rplE (50S ribosomal protein L5) in Rhizobium favelukesii

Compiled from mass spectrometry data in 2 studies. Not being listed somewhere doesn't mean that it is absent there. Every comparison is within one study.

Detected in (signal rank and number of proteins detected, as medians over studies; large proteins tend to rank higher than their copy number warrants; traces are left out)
• cultured cells	#52 of 3300 (1 study)

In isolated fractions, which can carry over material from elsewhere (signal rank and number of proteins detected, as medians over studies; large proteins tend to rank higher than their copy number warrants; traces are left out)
• cultured cells, membranes	#21 of 2800 (1 study)
• cultured cells, cytosol	#67 of 1800 (1 study)
• cultured cells, culture medium	#290 of 1000 (1 study)